# Mus musculus Zinc finger protein 655 (Znf655) [Q9CZP3]

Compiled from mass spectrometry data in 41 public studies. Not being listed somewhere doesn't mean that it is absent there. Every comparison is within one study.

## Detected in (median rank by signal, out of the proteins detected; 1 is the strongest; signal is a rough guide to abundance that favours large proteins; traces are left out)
pluripotent stem cells [rank 2500 of 7000 (1 study)]
MH22a cells [rank 2900 of 6300 (1 study)]
spermatogonia [rank 2600 of 4600 (1 study)]
induced regulatory T cells [rank 2400 of 3800 (1 study)]
Th17 cells [rank 3300 of 6000 (1 study)]
kidney glomerulus [rank 4000 of 8800 (1 study)]
CD4+ T cells [rank 3700 of 7100 (3 studies, 3100 to 4800)]
mini-oocytes [rank 3400 of 6000 (1 study)]
embryonic stem cells [rank 3700 of 7000 (4 studies, 3200 to 4000)]
NIH-3T3 cells [rank 3800 of 6800 (1 study)]
IMG microglial cells [rank 4300 of 8100 (1 study)]
fibroblasts [rank 4600 of 7900 (1 study)]
lymph node T cells [rank 4300 of 7000 (1 study)]
CGR8 cells [rank 4000 of 6000 (1 study)]
NSC-34 cells [rank 4200 of 6300 (1 study)]
N9 microglia [rank 4200 of 6300 (1 study)]
podocytes [rank 4600 of 7400 (1 study)]
hepatoma cells [rank 5100 of 8600 (1 study)]
Th2 cells [rank 4600 of 7200 (2 studies, 4500 to 4700)]
blood progenitor cells [rank 5100 of 8300 (1 study)]
spinal cord macrophages [rank 5300 of 8400 (1 study)]
ML-1 cells [rank 4900 of 7100 (1 study)]
microglia [rank 5100 of 7400 (1 study)]

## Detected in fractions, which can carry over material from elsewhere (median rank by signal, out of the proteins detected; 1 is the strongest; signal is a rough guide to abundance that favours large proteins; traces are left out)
embryonic stem cells, chromatin [rank 1300 of 6100 (2 studies, 1200 to 1400)]

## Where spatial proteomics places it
nucleus [liver]

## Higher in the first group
single pre-implantation mouse embryos; FOXO inhibitor vs none, both under mTOR inhibitor for 2 days: 1.8× (n=5)
mouse embryonic fibroblasts and early iPSC colonies during reprogramming with Yamanaka factors; CYLD-deficient vs wild-type, day 4 of reprogramming: 1.9× (n=3)
RAW264.7-Dox-Cas9 mouse macrophage cells with Cas9 induced by doxycycline; Psmb7 knockout vs ROSA control knockout, both stimulated with LPS: 2.3× (n=3)

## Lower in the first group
membrane fraction of bone marrow cells from INR leukemic mice co-cultured with bone marrow endothelial cells; Compound 27 Elovl1 inhibitor (7 days) vs vehicle: 1.7× (n=3)
mouse embryonic stem cells (E14TG2a) differentiated towards epiblast-like cells; 24 h of epiblast-like cell induction vs untreated: 2.3× (n=4)
mouse embryonic stem cells (E14TG2a) differentiated towards epiblast-like cells; 48 h of epiblast-like cell induction vs untreated: 1.8× (n=4)
mouse embryonic stem cells (E14TG2a) differentiated towards epiblast-like cells; 72 h of epiblast-like cell induction vs untreated: 1.8× (n=4)
mouse embryonic stem cell-derived gastruloids; 48 h vs 0 h: 1.8× (n=3)
mouse embryonic stem cell-derived gastruloids; 96 h vs 0 h: 2.3× (n=3)
mouse embryonic stem cell-derived gastruloids; 120 h vs 0 h: 2.4× (n=3)
livers of adult female mice after 24 h fasting; hepatocyte Tsc1 knockout with RagA GTP vs wild type: 1.3× (n=4)
cultured primary mouse mast cells; IL-4 and IL-33 vs untreated: 1.6× (n=4)
cultured primary mouse mast cells; IgE, IL-4 and IL-33 vs untreated: 1.9× (n=4)
mouse MH22a hepatoma cells; tirapazamine-resistant subline (kept in 5 µM tirapazamine) vs parental line: 1.4× (n=3)
RAW264.7-Dox-Cas9 mouse macrophage cells with Cas9 induced by doxycycline; LPS vs untreated, in ROSA control knockout cells: 2.1× (n=3)

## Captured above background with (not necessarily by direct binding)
anti-GFP pull-downs from nuclear extracts of mouse E14 embryonic stem cells; SPIC-GFP pull-down vs wild-type control pull-down, 2i inhibitors and LIF for 3 days: 3.4× (n=3)
GST pull-downs from nuclear extracts of livers of adult male C57BL/6N mice; GST-Zfp697 pull-down vs GST alone: quantified only in GST-Zfp697 (n=3)
anti-PROX1 and control IgG chromatin pull-downs from crosslinked nuclear extracts of liver of adult C57BL/6N mice; PROX1 pull-down vs control IgG: quantified only in PROX1 (n=4)

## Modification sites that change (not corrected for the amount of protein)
S12 phosphorylation (Q9CZP3): mouse Ba/F3 pro-B cells expressing JAK2; JAK2 V617F vs wild-type JAK2, both untreated: 2.2× lower (n=4)
S28 phosphorylation (Q9CZP3): mouse Ba/F3 pro-B cells expressing JAK2; JAK2 V617F vs wild-type JAK2, both untreated: 2.5× lower (n=4)
S28 phosphorylation (Q9CZP3): mouse embryonic stem cells (E14TG2a) differentiated towards epiblast-like cells; 72 h of epiblast-like cell induction vs untreated: 2.5× lower (n=4)
S80 phosphorylation (Q9CZP3): mouse Ba/F3 pro-B cells expressing JAK2; EPO vs untreated, wild-type JAK2: quantified only in WT EPO (n=4)